## Chlamydomonas reinhardtii Uncharacterized protein (CHLRE_02g081250v5)

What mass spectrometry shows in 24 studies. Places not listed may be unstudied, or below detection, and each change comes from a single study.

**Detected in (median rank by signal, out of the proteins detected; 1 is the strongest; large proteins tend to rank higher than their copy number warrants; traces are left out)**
- cultured cells	rank 240 of 2600 (19 studies, middle half 120 to 380)

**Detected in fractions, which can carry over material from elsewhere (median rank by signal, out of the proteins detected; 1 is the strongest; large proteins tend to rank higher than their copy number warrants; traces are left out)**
- cultured cells, nucleus	rank 37 of 460 (1 study)
- cultured cells, thylakoids	rank 100 of 2200 (1 study)
- cultured cells, membranes	rank 110 of 1800 (1 study)
- cultured cells, thylakoid membranes	rank 130 of 1300 (1 study)
- thylakoids, BN-PAGE gel region	rank 130 of 820 (1 study)
- culture medium	rank 110 of 450 (1 study)

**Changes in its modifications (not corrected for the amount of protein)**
- S444 phosphorylation (CHLRE_02g081250v5): high light for 24 h vs normal light [Chlamydomonas reinhardtii cells grown photoautotrophically in TP medium (strains CC-124, CC-125 and CC-4375 IFT46::YFP)]: 2.4-fold lower (n=12)
- S444 phosphorylation (CHLRE_02g081250v5): stt7 knockout vs wild type [Chlamydomonas reinhardtii cells]: 6.4-fold lower (n=4)
- S479 phosphorylation (CHLRE_02g081250v5): high light for 24 h vs normal light [Chlamydomonas reinhardtii cells grown photoautotrophically in TP medium (strains CC-124, CC-125 and CC-4375 IFT46::YFP)]: 2-fold lower (n=12)
- S479 phosphorylation (CHLRE_02g081250v5): PetD ΔN vs wild type [Chlamydomonas reinhardtii cells]: 1.8-fold lower (n=4)
- S514 phosphorylation (CHLRE_02g081250v5): PetD ΔN vs wild type [Chlamydomonas reinhardtii cells]: 2-fold lower (n=4)
- S514 phosphorylation (CHLRE_02g081250v5): stt7 knockout vs wild type [Chlamydomonas reinhardtii cells]: 4.7-fold lower (n=4)
- T357 phosphorylation (CHLRE_02g081250v5): PetD ΔN vs wild type [Chlamydomonas reinhardtii cells]: 5.2-fold lower (n=4)
- T418 phosphorylation (CHLRE_02g081250v5): PetD ΔN vs wild type [Chlamydomonas reinhardtii cells]: 2.7-fold lower (n=4)
- T418 phosphorylation (CHLRE_02g081250v5): stt7 knockout vs wild type [Chlamydomonas reinhardtii cells]: 17-fold lower (n=4)
- T451 phosphorylation (CHLRE_02g081250v5): PetD ΔN vs wild type [Chlamydomonas reinhardtii cells]: 2.1-fold lower (n=4)
- T451 phosphorylation (CHLRE_02g081250v5): stt7 knockout vs wild type [Chlamydomonas reinhardtii cells]: 14-fold lower (n=4)
- T518 phosphorylation (CHLRE_02g081250v5): PetD ΔN vs wild type [Chlamydomonas reinhardtii cells]: 1.8-fold lower (n=4)
- T546 phosphorylation (CHLRE_02g081250v5): PetD ΔN vs wild type [Chlamydomonas reinhardtii cells]: 4.7-fold lower (n=4)
- T575 phosphorylation (CHLRE_02g081250v5): PetD ΔN vs wild type [Chlamydomonas reinhardtii cells]: 2.9-fold lower (n=4)
- T643 phosphorylation (CHLRE_02g081250v5): PetD ΔN vs wild type [Chlamydomonas reinhardtii cells]: 5.9-fold lower (n=4)
- T645 phosphorylation (CHLRE_02g081250v5): PetD ΔN vs wild type [Chlamydomonas reinhardtii cells]: 5.2-fold lower (n=4)
- T742 phosphorylation (CHLRE_02g081250v5): high light for 24 h vs normal light [Chlamydomonas reinhardtii cells grown photoautotrophically in TP medium (strains CC-124, CC-125 and CC-4375 IFT46::YFP)]: 1.5-fold higher (n=12)
- T742 phosphorylation (CHLRE_02g081250v5): PetD ΔN vs wild type [Chlamydomonas reinhardtii cells]: 2-fold lower (n=4)